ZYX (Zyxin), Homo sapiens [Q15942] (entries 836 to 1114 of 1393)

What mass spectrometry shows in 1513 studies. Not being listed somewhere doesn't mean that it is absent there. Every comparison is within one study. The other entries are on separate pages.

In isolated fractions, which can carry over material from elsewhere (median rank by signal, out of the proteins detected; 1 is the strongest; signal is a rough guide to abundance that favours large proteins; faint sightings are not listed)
- saliva, extracellular vesicles — rank 200 of 1100 (1 study)
- SiHa cells, cytoplasm — rank 280 of 2200 (1 study)
- aorta, anion exchange early peak — rank 210 of 1200 (1 study)
- mesenchymal stem cells, culture medium — rank 190 of 950 (1 study)
- endothelial cells, soluble fraction — rank 140 of 530 (1 study)
- H1299 cells, extracellular vesicles — rank 160 of 640 (1 study)
- blood serum, depleted of abundant proteins — rank 140 of 490 (2 studies, 95 to 180)
- leukocyte- and platelet-rich fibrin, culture medium — rank 190 of 900 (1 study)
- cancer-associated fibroblasts, culture medium — rank 420 of 4100 (1 study)
- U937 cells, culture medium — rank 300 of 2100 (1 study)
- neutrophils, neutrophil extracellular traps — rank 170 of 640 (1 study)
- MDA-MB-231 cells, membranes — rank 450 of 4300 (1 study)
- blood plasma, extracellular vesicles — rank 210 of 930 (7 studies, 130 to 240)
- aorta, heparin cation exchange peak — rank 300 of 1900 (1 study)
- blood plasma, perchloric acid-soluble fraction — rank 180 of 660 (1 study)
- iPSC-derived cardiac fibroblast matrix, decellularized extracellular matrix — rank 540 of 5700 (1 study)
- endothelial cell-pericyte junctions, cell-cell junctions — rank 180 of 630 (1 study)
- umbilical vein endothelial cells, mitochondria (Homo sapiens with Acinetobacter baumannii) — rank 360 of 2600 (1 study)
- dental pulp stem cells, culture medium — rank 350 of 2300 (1 study)
- iPSC-derived astrocytes, extracellular vesicles — rank 440 of 3600 (1 study)
- bone marrow mesenchymal stromal cells, culture medium — rank 330 of 1900 (1 study)
- placental mesenchymal stromal cells, extracellular vesicles — rank 220 of 880 (1 study)
- HBEC34-KT cells, culture medium — rank 550 of 5000 (1 study)
- pancreatic cancer cell lines, cell surface — rank 490 of 3600 (1 study)
- glioblastoma cells, culture medium — rank 400 of 2400 (1 study)
- fibroblasts, mitochondria-enriched membranes — rank 460 of 3100 (1 study)
- MDA-MB-231 cells, cytosol — rank 560 of 4200 (1 study)
- IMR-90 cells, soluble fraction — rank 720 of 7100 (1 study)
- WI-26 fibroblasts, culture medium — rank 400 of 2000 (1 study)
- naive pluripotent stem cells, chromatin — rank 680 of 5600 (1 study)
- brain microvascular endothelial cells, extracellular vesicles — rank 490 of 2900 (1 study)
- IMR-90 cells, insoluble fraction — rank 780 of 7300 (1 study)
- HL-60 cells, SMA-resistant membranes — rank 340 of 1400 (1 study)
- fibroblasts, organelles (Homo sapiens with Murine respirovirus) — rank 760 of 6700 (1 study)
- mesenchymal stromal cells, extracellular vesicles — rank 440 of 2200 (1 study)
- myotubes, culture medium — rank 470 of 2500 (1 study)
- MIA PaCa-2 cells, culture medium — rank 480 of 2500 (1 study)
- iPSC-derived astrocytes, extracellular vesicles (Homo sapiens with JC polyomavirus) — rank 580 of 3600 (1 study)
- fibroblasts, nucleus — rank 800 of 6600 (1 study)
- fibroblasts, nucleus (Homo sapiens with Murine respirovirus) — rank 820 of 6600 (1 study)
- BJ fibroblasts, protein aggregates — rank 390 of 1500 (1 study)
- fibroblasts, organelles — rank 840 of 6700 (1 study)
- iPSC-derived astrocytes, culture medium — rank 590 of 3100 (1 study)
- keratinocytes, culture medium — rank 430 of 1600 (1 study)
- HCT116 cells, cytoplasm — rank 560 of 2700 (1 study)
- MEG-01 cells, secretome — rank 530 of 2300 (1 study)
- ASC52telo cells, extracellular vesicles — rank 660 of 3700 (1 study)
- brain microvascular endothelial cells, culture medium — rank 460 of 1700 (1 study)
- adipocytes, culture medium — rank 450 of 1600 (1 study)
- cerebral cortex, microvessels — rank 890 of 6100 (1 study)
- lung cancer cell lines, culture medium — rank 790 of 4100 (1 study)
- HEK293F cells, cytoplasm — rank 980 of 5700 (1 study)
- HEK293 cells, culture medium — rank 650 of 2500 (1 study)
- trophectoderm stem cells, extracellular vesicles — rank 620 of 2300 (1 study)
- BxPC-3 cells, culture medium — rank 670 of 2600 (1 study)
- MDA-MB-231 cells, extracellular vesicles — rank 610 of 2100 (1 study)
- lung, soluble fraction — rank 640 of 2300 (1 study)
- Huh7 cells, cytoplasm — rank 1000 of 5700 (1 study)
- vascular smooth muscle cells, extracellular vesicles — rank 850 of 3900 (1 study)
- PANC-1 cells, extracellular vesicles — rank 700 of 2500 (1 study)
- colorectal cancer cell lines, culture medium — rank 890 of 4100 (1 study)
- HNSCC cell lines, culture medium — rank 760 of 3000 (1 study)
- HCT116 cells, membranes — rank 900 of 3800 (1 study)
- U2OS cells, microtubule-enriched residue — rank 780 of 2800 (1 study)
- pancreatic cancer cell lines, culture medium — rank 990 of 4100 (1 study)
- KG-1a cells, SMA-resistant membranes — rank 790 of 2700 (1 study)
- BEAS-2B cells, cytoplasm — rank 980 of 3800 (1 study)
- 16HBE14o- cells, microvesicles — rank 1100 of 3800 (1 study)
- HEK293T cells, extracellular vesicles — rank 1200 of 4200 (1 study)
- glioblastoma cells, mitochondria-associated membranes — rank 1800 of 7500 (1 study)
- SW480 cells, culture medium — rank 1500 of 5100 (1 study)
- LAPC-4 cells, extracellular vesicles — rank 1600 of 5600 (1 study)

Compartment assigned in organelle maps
- cytoplasm — MRC-5 cells, fibroblasts
- cytosol — U2OS cells, HFFF2 cells, SGBS adipocytes, SGBS preadipocytes, iPSC-CMs, A549 cells

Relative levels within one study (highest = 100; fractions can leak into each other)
- kidney cancer cell lines 100, pleura cancer cell lines 68, thyroid cancer cells 65, central nervous system cancer cell lines 52, down to prostate cancer cell lines 21
- HBMEC/ciB cells plasma membrane 100, HBMEC/ciB cells crude membranes 75, hCMEC/D3 cells plasma membrane 60, hCMEC/D3 cells crude membranes 49
- HCC1954 cells 100, HCC70 cells 70, HCC1569 cells 65, SK-BR-3 cells 60, down to LCC2 cells 32
- BT-20 cells 100, HCC1143 cells 79, MDA-MB-157 cells 69, CAL-51 cells 68, down to T47D cells 28
- HCC1937 cells 100, BT-549 cells 90, MDA-MB-231 cells 88, MDA-MB-468 cells 78, down to MDA-MB-453 cells 45
- neural progenitor cells 100, induced pluripotent stem cells 58, cortical neurons 27
- hepatic stellate cells 100, liver sinusoidal endothelial cells 50, Kupffer cells 31, hepatocytes 4
- foreskin fibroblasts 100, induced pluripotent stem cells 37, embryoid bodies 35
- RKO cells 100, induced pluripotent stem cells 44, HT-29 cells 38
- foreskin fibroblasts 100, embryonic stem cells 46, embryoid bodies 43
- foreskin fibroblasts 100, embryonic stem cells 56, embryoid bodies 52
- ECRF24 cells 100, A-498 cells 87, ACHN cells 87, Caki-1 cells 77, down to Caki-2 cells 33
- NB4 cells 100, OCI-AML5 cells 95, PL-21 cells 95, SKM-1 cells 89, down to HL-60 cells 14
- TALL-104 cells 100, SEM cells 82, Kasumi-2 cells 75, NALL-1 cells 68, down to DND-41 cells 18
- SU.86.86 cells 100, KYSE-270 cells 46, TT cells 4
- foreskin fibroblasts 100, 2102Ep cells 43, embryonic stem cells 26
- HFE cells 100, MKN cells 14
- HUVEC 100, iPSC-derived endothelial cells 68, induced pluripotent stem cells 6
- fractions of trophectoderm stem cells: whole 100, extracellular vesicles 32, nanovesicles 19
- SK-N-AS cells 100, CAL-33 cells 39, HEK293T cells 20, Jurkat cells 4
- stromal vascular fraction 100, white adipose tissue 94, adipocytes 14
- RPE1 cells 100, U2OS cells 43, HCT116 cells 23, HEK293T cells 16
- SNU-387 cells 100, SNU-182 cells 89, PH5CH hepatocytes 82, Hep3B cells 72, down to PLC/PRF/5 cells 18
- NCI-H1975 cells 100, NCI-H2030 cells 80, SK-MEL-147 cells 55, BLM cells 50, down to Jurkat cells 11
- cancer-associated fibroblasts culture medium 100, lung cancer cell lines culture medium 58, colorectal cancer cell lines culture medium 55, pancreatic cancer cell lines culture medium 50
- SW1990 cells 100, HPAC cells 85, Panc 10.05 cells 72, MIA PaCa-2 cells 68, down to AsPC-1 cells 40
- RKO cells 100, GAMG cells 59, U2OS cells 51, A549 cells 46, down to LNCaP cells 5
- SNU-387 cells 100, SNU-182 cells 90, PH5CH cells 82, PH5CH-LTm cells 77, down to PLC/PRF/5 cells 18
- NCI-H23 cells culture medium 100, NCI-H1975 cells culture medium 63, NCI-H1437 cells culture medium 19
- astrocytes 100, GIN31 cells 99, GIN8 cells 47, GIN28 cells 33
- pancreatic stellate cells 100, PANC-1 and stellate cell co-culture 25, PANC-1 cells 13
- pancreatic stellate cells 100, PANC-1 and stellate cell co-culture 42, PANC-1 cells 27
- KURAMOCHI cells 100, OVSAHO cells 31, CaOV3 cells 30, ES-2 cells 28, down to A2780 cells 6
- gastric tumor stroma 100, gastric tumor tissue immune cells 36, gastric tumor tissue 31
- fractions of neural stem cells: cytosol 100, whole 63, nucleus 19
- MOLM-16 cells 100, NOMO-1 cells 52, K562 cells 31
- BT-549 cells 100, MDA-MB-231 cells 58, MCF10A cells 49
- fractions of aorta: whole extract 100, heparin cation exchange peak 29, anion exchange late peak 23
- fractions of MDA-MB-231 cells: small extracellular vesicles 100, large extracellular vesicles 45, motile vesicles 40, blebbisomes 38

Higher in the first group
- PeS-9 (4 µM, 48 h) vs DMSO vehicle [human 22Rv1 prostate cancer cells]: 2.5x (n=3)
- cisplatin vs dimethylformamide vehicle [human A549 lung carcinoma cells]: 1.6x (n=5)
- SARS-CoV-2 infection (24 h) vs uninfected [human A549-ACE2 cells]: 1.6x (n=2)
- doxycycline-induced EWSR1-FLI1 knockdown vs untreated [human A673 Ewing sarcoma cells with doxycycline-inducible EWSR1-FLI1 shRNA]: 4.9x (n=3)
- TGS1 knockdown vs control shRNA [human acute myeloid leukaemia cells]: 2.2x (n=3)
- Crohn's disease affected area vs control [ascending colon biopsies from pediatric patients]: 1.7x (n=32)
- EBV infection (4 days) vs uninfected [primary B cells isolated from human peripheral blood and cultured]: 1.4x (n=3)
- EBV infection (7 days) vs uninfected [primary B cells isolated from human peripheral blood and cultured]: 1.5x (n=3)
- EBV infection (14 days) vs uninfected [primary B cells isolated from human peripheral blood and cultured]: 1.4x (n=3)
- 24 h after induction vs uninduced, both DMSO vehicle [chromatin fraction of human BLaER1 cells]: 6.7x (n=3)
- MIS-C fully recovered vs MIS-C acute stage [blood plasma of children]: 3.5x (n=8)
- triple-negative breast tumor vs matched adjacent non-tumor tissue [surgically resected breast tissue from patients with triple-negative breast cancer]: 1.6x (n=9)
- BT-549 triple-negative breast cancer cells vs non-tumorigenic MCF-10A cells [human BT-549 breast cancer cells vs human MCF-10A breast epithelial cells]: 2.1x (n=9)
- SARS-CoV-2 infection (24 h) vs mock [human Calu-3 cells]: 1.6x (n=3)
- hESC-macrophage engraftment vs no macrophages, day 3 [engineered cardiac microtissues from human embryonic stem cell-derived cardiomyocytes and fibroblasts]: 1.6x (n=7)
- hESC-macrophage engraftment vs no macrophages, day 14 [engineered cardiac microtissues from human embryonic stem cell-derived cardiomyocytes and fibroblasts]: 1.9x (n=9)
- TWS119 (7 µmol/L) vs DMSO [chronically stimulated human primary CD8+ T cells expanded in culture]: 1.5x (n=3)
- doxycycline-induced EWSR1-ERG knockdown vs untreated [human CHLA-25 Ewing sarcoma cells with doxycycline-inducible EWSR1-ERG shRNA]: 2.4x (n=3)
- 24 h after BCR stimulation vs before stimulation [primary chronic lymphocytic leukemia B cells from peripheral blood of patients, cultured ex vivo]: 1.8x (n=6)
- 48 h after BCR stimulation vs before stimulation [primary chronic lymphocytic leukemia B cells from peripheral blood of patients, cultured ex vivo]: 2.6x (n=6)
- 96 h after BCR stimulation vs before stimulation [primary chronic lymphocytic leukemia B cells from peripheral blood of patients, cultured ex vivo]: 3.7x (n=6)
- colorectal cancer tumor vs adjacent normal tissue [colon tissue from colorectal cancer patients]: 2.9x (n=45)
- IKKα knockout vs wild type [human colorectal cancer patient-derived organoid cells]: 2.1x (n=3)
- colorectal cancer vs adenoma [colorectal carcinoma tissue vs colorectal adenoma tissue]: 1.7x (n=30)
- Plasmax vs DMEM culture medium [human CRL-1620 brain cancer cells]: 1.9x (n=3)
- p53 and p62 double knockdown vs control shRNA [cultured human cancer cells carrying mutant p53 R273H]: 1.5x (n=2)
- DRESS vs healthy skin [pan-cytokeratin-positive keratinocytes laser-microdissected from FFPE skin biopsies of people]: 1.5x (n=5)
- toxic epidermal necrolysis vs healthy skin [pan-cytokeratin-positive keratinocytes laser-microdissected from FFPE skin biopsies of people]: 1.6x (n=5)
- active eosinophilic esophagitis vs controls without active disease [esophageal biopsies from people]: 1.6x (n=15)
- doxycycline-induced EWSR1-FLI1 knockdown vs untreated [human EW-1 Ewing sarcoma cells with doxycycline-inducible EWSR1-FLI1 shRNA]: 2x (n=3)
- doxycycline-induced EWSR1-FLI1 knockdown vs untreated [human EW-22 Ewing sarcoma cells with doxycycline-inducible EWSR1-FLI1 shRNA]: 1.9x (n=3)
- doxycycline-induced EWSR1-ERG knockdown vs untreated [human EW-3 Ewing sarcoma cells with doxycycline-inducible EWSR1-ERG shRNA]: 1.9x (n=3)
- TM9SF2 knockdown vs non-targeting shRNA control [human H460 lung cancer cells]: 1.6x (n=3)
- V8 protease (24 h) vs vehicle control [culture medium of human HaCaT keratinocytes]: 2.7x (n=5)
- gefitinib-resistant HCC827/GR vs parental HCC827 [human HCC827 lung adenocarcinoma cells]: 2.3x (n=3)
- TGFB1 (10 ng/mL, 48 h) vs untreated [human HCCLM3 hepatocellular carcinoma cells]: 2x (n=3)
- Httex1 72Q-GFP vs GFP alone [urea-soluble insoluble fraction of human HEK293 cells transfected with huntingtin exon 1 constructs]: 190x (n=3)
- MRPS31 knockout vs wild type [human HEK293 cells]: 2.2x (n=4)
- ATP5MG-tFT vs ILE-Deg-tFT expression [human HEK293 Flp-In T-REx cells]: 1.9x (n=4)
- COX6B1 knockout vs wild type [human HEK293 cells]: 2.1x (n=3)
- ATP5F1B knockout vs wild type [human HEK293 cells]: 3.3x (n=3)
- SDHA knockout vs control [human HEK293 cells]: 2.7x (n=3)
- ATRA (10 µM, 72 h) vs no ATRA, wild type [human HL-60 cells]: 2.3x (n=2)
- sodium butyrate (0.5 mM, 5 days) vs undifferentiated [human HL-60 clone 15 cells]: 1.6x (n=4)
- sodium butyrate plus IL-5 (5 days) vs undifferentiated [human HL-60 clone 15 cells]: 1.8x (n=4)
- 50 µM mitragynine (24 h) vs DMSO vehicle [human HT-29 colorectal adenocarcinoma cells]: 2.3x (n=5)
- ionizing radiation-induced senescence vs proliferating cells [human hTERT RPE-1 retinal pigment epithelial cells]: 1.6x (n=4)
- lesional psoriasis skin vs healthy control skin [laser-microdissected inner epidermis (excluding stratum corneum) of human skin biopsies]: 1.7x (n=8)
- Crohn's disease vs healthy control [intestinal biopsies (ileum or colon) from newly diagnosed, treatment-naive patients and healthy controls]: 2.4x (n=67)
- day 60 vs day 5 of maturation, wild type [human iPSC-derived cardiomyocytes]: 2.7x (n=3)
- day 60 vs day 5 of maturation, cTnC D65A mutant [human iPSC-derived cardiomyocytes]: 2.7x (n=3)
- iPSC-derived endothelial cells (day 21) vs undifferentiated iPSCs [human iPSC-derived endothelial cells vs human induced pluripotent stem cells]: 12x (n=3)
- passage 0 vs day 17 of differentiation [human induced pluripotent stem cells differentiated into keratinocytes in culture]: 1.8x (n=5)
- activation for 18 h vs unstimulated [human Jurkat T cells]: 1.5x (n=3)
- chronic BRAF-inhibitor resistant vs parental, both DMSO-treated [human K029A melanoma cells]: 3.4x (n=3)
- PMA vs untreated, in SNORD127-inactivated cells [human K562 cells with SNORD127 gene inactivated]: 1.9x (n=3)
- PMA vs untreated, in SNORD98-inactivated cells [human K562 cells with SNORD98 gene inactivated]: 1.8x (n=4)
- PMA vs untreated, in SNORD91A-inactivated cells [human K562 cells with SNORD91A gene inactivated]: 1.6x (n=4)
- MYLIP knockdown vs non-targeting control [lysosomes isolated by Lyso-IP from human K562 CRISPRi cells (total lysosomal extract)]: 1.6x (n=3)
- ATP6V1E1 knockdown vs non-targeting control [lysosomes isolated by Lyso-IP from human K562 CRISPRi cells (total lysosomal extract)]: 1.5x (n=3)
- imatinib-resistant ImR vs parental K562, both drug-free [human K562 chronic myeloid leukemia cells and their imatinib-resistant derivative ImR]: 1.3x (n=4)
- polyomavirus BK nephropathy vs stable graft function control [formalin-fixed paraffin-embedded kidney transplant biopsies from patients]: quantified only in BK nephropathy (n=5, technical repeats)
- day 34 vs day 22 of differentiation [kidney organoids differentiated from human induced pluripotent stem cells]: 1.6x (n=3)
- hepatocellular carcinoma tumor vs adjacent non-tumor tissue [liver tissue from patients with hepatocellular carcinoma]: 1.7x (n=124)
- hepatocellular carcinoma tumor vs adjacent non-tumorous liver [immune cell-depleted cell pellets (tumor, hepatocyte and stromal cells) from liver tissue of patients with hepatocellular carcinoma]: 3.5x (n=29)
- alcohol-related cirrhosis vs healthy liver [RIPA-soluble protein fraction of human liver tissue]: 2.3x (n=11)
- 10 nM R1881 vs ethanol vehicle [human LNCaP cells grown in charcoal-stripped serum medium]: 2.1x (n=3)
- day 15 of differentiation vs day 0, wild type [human LUHMES cells differentiated towards neurons in culture]: 1.6x (n=3)
- classical Hodgkin lymphoma cells vs germinal centre B cells [laser-microdissected cells from FFPE lymph node tissue of a patient with composite lymphoma]: 2.4x (n=4, technical repeats)
- classical Hodgkin lymphoma cells vs small lymphocytic lymphoma cells [laser-microdissected cells from FFPE lymph node tissue of a patient with composite lymphoma]: 2.5x (n=4, technical repeats)
- TGF-β1 (10 days) vs untreated [human MCF10A cells]: 1.6x (n=2)
- FGF2 (24 h) vs control [human MCF-7 breast cancer cells]: 7.8x (n=3)
- FGF4 (24 h) vs control [human MCF-7 breast cancer cells]: 6.9x (n=3)
- long-term estrogen-deprived (LTED) vs parental, both serum-starved and unstimulated [human MCF7 breast cancer cells]: 2x (n=3)
- tamoxifen-resistant (TAMR) vs parental, both serum-starved and unstimulated [human MCF7 breast cancer cells]: 1.8x (n=3)
- long-term estrogen-deprived (LTED) cells in their own estrogen-free medium vs parental cells in normal medium [human MCF7 breast cancer cells]: 2x (n=3)
- palbociclib (7 days) vs DMSO, serum-free medium for the last 24 h [human MDA-MB-231 breast cancer cells]: 1.4x (n=3)
- radioresistant vs parental (radiosensitive) [human MDA-MB-231 triple-negative breast cancer cells]: 1.6x (n=3)
- doxycycline-induced EWSR1-FLI1 knockdown vs untreated [human MHH-ES-1 Ewing sarcoma cells with doxycycline-inducible EWSR1-FLI1 shRNA]: 9.9x (n=3)
- baicalein vs control, both stimulated with TGF-β1 [human MRC-5 lung fibroblast cells]: 1.9x (n=3)
- CAF-induced MDSC vs immature dendritic cells [monocyte-derived myeloid cells from healthy human blood donors]: 1.9x (n=3)
- ALKAL2 (24 h) vs untreated [human NB1 neuroblastoma cells]: 1.5x (n=2)
- neural progenitor cells vs pluripotent stem cells [neural progenitor cells differentiated from human induced pluripotent stem cells vs human induced pluripotent stem cells]: 1.7x (n=6)
- day 120 vs day 40 in hSYN1::dTomato+ neurons [hSYN1::dTomato-positive cells FACS-sorted from telencephalic organoids grown from human H9 dual reporter stem cells]: 1.3x (n=3)
- triciribine (24 h) vs DMSO (24 h) [human P12-ICHIKAWA T-cell acute lymphoblastic leukemia cells]: 1.4x (n=4)
- acinar cell carcinoma vs normal [formalin-fixed paraffin-embedded pancreas tissue from people]: 2.8x (n=9)
- pancreatic ductal adenocarcinoma vs normal [formalin-fixed paraffin-embedded pancreas tissue from people]: 11x (n=9)
- PC3 prostate cancer cells vs benign RWPE-1 cells, both in MEM [human PC3 prostate cancer cells vs human RWPE-1 benign prostate epithelial cells]: 15x (n=3)
- cisplatin-induced drug-resistant cells vs parental [single human PC3 prostate cancer cells]: 4.3x (n=72)
- doxycycline-induced EWSR1-FLI1 knockdown vs untreated [human POE Ewing sarcoma cells with doxycycline-inducible EWSR1-FLI1 shRNA]: 2.4x (n=3)
- signet ring carcinoma cells vs non-cancerous epithelial cells [laser-microdissected cells from formalin-fixed prostate tissue of a patient with signet ring cell carcinoma]: 2.2x (n=3)
- 12 h after enzymatic dissociation vs undissociated monolayer [human induced pluripotent stem cell-derived retinal pigment epithelium monolayers]: 1.6x (n=3)
- 48 h after enzymatic dissociation vs undissociated monolayer [human induced pluripotent stem cell-derived retinal pigment epithelium monolayers]: 1.7x (n=3)
- HFrEF with right ventricular dysfunction vs non-failing donor hearts [right ventricular myocardium of human hearts]: 1.8x (n=10)
- CTCF degradation by IAA (24 h) vs untreated [human SEM B-cell acute lymphoblastic leukemia cells carrying an auxin-inducible degron on CTCF]: 1.3x (n=3)
- CTCF degradation by IAA (48 h) vs untreated [human SEM B-cell acute lymphoblastic leukemia cells carrying an auxin-inducible degron on CTCF]: 1.5x (n=3)
- retinoic acid (7 days) vs vehicle [human SH-SY5Y neuroblastoma cells]: quantified only in RA 7 d (n=3)
- heterozygous USP7 knockout vs wild type, undifferentiated [human SH-SY5Y neuroblastoma cells]: 1.5x (n=3)
- FT671 vs DMSO, undifferentiated [human SH-SY5Y neuroblastoma cells]: 1.7x (n=3)
- lapatinib plus human serum vs lapatinib alone [human SK-BR-3 breast cancer cells]: 1.7x (n=2)
- 10-fold excess cysteine vs complete medium (24 h) [human SKBR3 cells]: 1.5x (n=3)
- doxycycline-induced EWSR1-FLI1 knockdown vs untreated [human SK-ES-1 Ewing sarcoma cells with doxycycline-inducible EWSR1-FLI1 shRNA]: 2.1x (n=3)
- periprosthetic joint infection vs non-infectious arthroplasty failure [sonicate fluid from arthroplasty components removed at revision surgery from people]: 1.5x (n=24)
- doxycycline-induced EWSR1-FLI1 knockdown vs untreated [human TC-32 Ewing sarcoma cells with doxycycline-inducible EWSR1-FLI1 shRNA]: 1.8x (n=3)
- Sertoli cell only syndrome vs obstructive azoospermia with normal spermatogenesis [formalin-fixed paraffin-embedded testis biopsies from men with azoospermia]: 2.9x (n=9)
- PMA (24 h) vs untreated, in CAPN2 knockout cells [human CAPN2-knockout THP-1 cells]: 1.7x (n=4)
- TNF plus cycloheximide (4 h) vs before treatment [culture supernatant of human THP-1 cells]: 3.3x (n=4)
- TNF plus cycloheximide (24 h) vs before treatment [culture supernatant of human THP-1 cells]: 2.6x (n=4)
- PMA-differentiated M0 macrophages vs undifferentiated THP-1 monocytes [PMA-differentiated human THP-1 macrophages vs human THP-1 cells]: 2.4x (n=3)
- prostratin vs untreated [human U1 promonocytic cells latently infected with HIV-1]: 1.7x (n=3)
- DON plus prostratin vs untreated [human U1 promonocytic cells latently infected with HIV-1]: 1.3x (n=3)
- prostratin vs untreated [human U937 promonocytic cells]: 1.4x (n=3)
- reconditioning with whole blood vs decellularized [tissue-engineered human veins]: 2.5x (n=15)

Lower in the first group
- 22Rv1 prostate cancer cells vs benign RWPE-1 cells, both in MEM [human 22Rv1 prostate cancer cells vs human RWPE-1 benign prostate epithelial cells]: 3.2x (n=3)
- adrenocortical tumour vs normal adrenal tissue [adrenal gland tissue from children]: 2.7x (n=32)
- Y-39983 ROCK inhibitor (1 µM, 48 h) vs vehicle control [human ARPE-19 retinal pigment epithelial cells]: 1.6x (n=3)
- HIV-1 and SARS-CoV-2 co-infection vs mock [primary human brain astrocytes cultured from healthy cortical tissue]: 1.5x (n=3)
- ML-792 (SUMOi) vs DMSO, 24 h after induction [chromatin fraction of human BLaER1 cells]: 1.8x (n=3)
- adipogenic differentiation (14 days) vs undifferentiated [human bone marrow-derived mesenchymal stromal cells expanded in culture]: 3.5x (n=5)
- neurons vs neural progenitor cells [cortical neurons differentiated from human induced pluripotent stem cells vs neural progenitor cells differentiated from human induced pluripotent stem cells]: 3.8x (n=6)
- cortical organoids (IDMA medium) vs undifferentiated iPSCs [10-week cortical organoids differentiated from human induced pluripotent stem cells vs human induced pluripotent stem cells (UCLiOO017-A-1 line)]: 2.2x (n=3)
- cortical organoids (BrainPhys medium) vs undifferentiated iPSCs [10-week cortical organoids differentiated from human induced pluripotent stem cells vs human induced pluripotent stem cells (UCLiOO017-A-1 line)]: 2.6x (n=3)
- conversion into adipocyte-like cells vs non-converted fibroblasts [normal human dermal fibroblasts cultured in vitro]: 1.6x (n=6)
- 14 days of differentiation (PBS) vs undifferentiated [human neural stem cells differentiated in culture for 14 days vs human neural stem cells in culture]: 2.7x (n=3)
- 30 days of differentiation vs undifferentiated stem cells [human neocortex-derived neuroepithelial stem cell cultures]: 11x (n=3)
- 60 days of differentiation vs undifferentiated stem cells [human neocortex-derived neuroepithelial stem cell cultures]: 11x (n=3)
- 90 days of differentiation vs undifferentiated stem cells [human neocortex-derived neuroepithelial stem cell cultures]: 11x (n=3)
- 120 days of differentiation vs undifferentiated stem cells [human neocortex-derived neuroepithelial stem cell cultures]: 9.1x (n=2)
- rosiglitazone vs solvent control [adipocytes differentiated in culture from stromal vascular fraction cells of human subcutaneous adipose tissue]: 2.3x (n=7)
- 5 µM FRB44 vs untreated [patient-derived GNS166 glioma stem cells cultured as adherent neural stem cell cultures]: 2.2x (n=4)
- 5 µM FRB56 vs untreated [patient-derived GNS166 glioma stem cells cultured as adherent neural stem cell cultures]: 1.9x (n=4)
- MFN2-FLAG re-expression vs MFN2 knockout [human HEK293 cells]: 1.5x (n=5)
- day 12 of hepatogenic differentiation vs day 0 undifferentiated [human induced pluripotent stem cells undergoing hepatogenic differentiation]: 2.1x (n=4)
- day 12 of HC3X differentiation vs day 0 undifferentiated [human induced pluripotent stem cells undergoing hepatogenic differentiation]: 3.4x (n=4)
- day 20 of HC3X differentiation vs day 0 undifferentiated [human induced pluripotent stem cells undergoing hepatogenic differentiation]: 5.1x (n=4)
- serum-free substitute vs fetal bovine serum at seeding, 3 weeks culture [3D spheroids of primary human hepatocytes]: 1.6x (n=4)
- HCMV infection (48 h) vs mock, in wild-type cells [human HFF-1 foreskin fibroblasts]: 1.8x (n=4)
- HCMV infection (72 h) vs mock, in wild-type cells [human HFF-1 foreskin fibroblasts]: 2.6x (n=4)
- HCMV infection (48 h) vs mock, in ZAP knockout cells [human HFF-1 foreskin fibroblasts]: 1.7x (n=4)
- HCMV infection (72 h) vs mock, in ZAP knockout cells [human HFF-1 foreskin fibroblasts]: 2.3x (n=4)
- venetoclax-azacitidine resistant subline vs parental [human HL-60 acute myeloid leukemia cells]: 2.5x (n=4)
- Torin2 (24 h) vs DMSO [human HMC3 microglial cells]: 2x (n=3)
- RSL3 vs vehicle (DMSO) [human HT-1080 fibrosarcoma cells]: 1.5x (n=3)
- Ngn2-induced neurons (18 days) vs hiPSCs [human hiPSC-derived Ngn2-induced neurons vs human hiPSCs]: 5.3x (n=2)
- day 2 vs day 0 of neuronal differentiation [H9 human embryonic stem cells differentiating into induced neurons by NGN2 induction]: 1.4x (n=2)
- day 4 vs day 0 of neuronal differentiation [H9 human embryonic stem cells differentiating into induced neurons by NGN2 induction]: 1.9x (n=2)
- day 6 vs day 0 of neuronal differentiation [H9 human embryonic stem cells differentiating into induced neurons by NGN2 induction]: 2.5x (n=2)
- day 8 vs day 0 of neuronal differentiation [H9 human embryonic stem cells differentiating into induced neurons by NGN2 induction]: 2.3x (n=2); this study has 2 more such comparisons
- 9 days of differentiation vs undifferentiated iPSCs [human iPSC-derived NGN2-induced glial-free excitatory neurons (igNeurons) differentiated from iPSCs]: 2.5x (n=3)
- day 15 vs day 9 of differentiation [human iPSC-derived NGN2-induced glial-free excitatory neurons (igNeurons) differentiated from iPSCs]: 1.6x (n=3)
- day 40 neurons vs undifferentiated iPSCs [human iPSC-derived NGN2-induced glial-free excitatory neurons (igNeurons) differentiated from iPSCs]: 3x (n=3)
- day 7 of neuronal induction vs undifferentiated iPSCs [human iPSC-derived cells carrying doxycycline-inducible NGN2, cultured feeder-free]: 2.2x (n=3)
- day 14 of neuronal induction vs undifferentiated iPSCs [human iPSC-derived cells carrying doxycycline-inducible NGN2, cultured feeder-free]: 3.5x (n=3)
- iPSC 201B7 vs parental dermal fibroblasts [human induced pluripotent stem cells 201B7 vs human dermal fibroblasts HDF1388 in culture]: 2.5x (n=3)
- aneurysm tissue without thrombus vs control aorta [infrarenal abdominal aorta tissue from human adults]: 7.2x (n=5)
- JC polyomavirus infection (day 14) vs mock infection [small extracellular vesicles from the supernatant of human iPSC-derived astrocytes]: 1.8x (n=4)
- JC polyomavirus infection (day 28) vs mock infection [small extracellular vesicles from the supernatant of human iPSC-derived astrocytes]: 2.3x (n=4)
- day 3 of neuronal differentiation vs undifferentiated iPSCs [human KOLF2.1J iPSCs differentiated into neurons in culture]: 2.5x (n=5)
- day 7 of neuronal differentiation vs undifferentiated iPSCs [human KOLF2.1J iPSCs differentiated into neurons in culture]: 3.2x (n=5)
- day 10 of neuronal differentiation vs undifferentiated iPSCs [human KOLF2.1J iPSCs differentiated into neurons in culture]: 2.4x (n=5)
- day 14 of neuronal differentiation vs undifferentiated iPSCs [human KOLF2.1J iPSCs differentiated into neurons in culture]: 2.7x (n=5); this study has 2 more such comparisons
- day 5 vs day 0 of doxycycline-induced NGN3 differentiation [human NGN3-inducible iPSC-derived neurons (NGN3m line) differentiated in culture]: 2.1x (n=3)
- day 5 vs day 3 of doxycycline-induced NGN3 differentiation [human NGN3-inducible iPSC-derived neurons (NGN3m line) differentiated in culture]: 2x (n=3)
- H1N1 (MOI 5, 5 days) vs mock infection [human iPSC-derived (KOLF2.1J) neurons differentiated for 21 days]: 1.8x (n=3)
- HSV-1 (MOI 1, 5 days) vs mock infection [human iPSC-derived (KOLF2.1J) neurons differentiated for 21 days]: 1.5x (n=3)
- day 7 of differentiation vs day 0 iPSCs [human Ff-I01 iPSCs differentiated into hepatocyte-like cells in 2D culture]: 1.9x (n=3)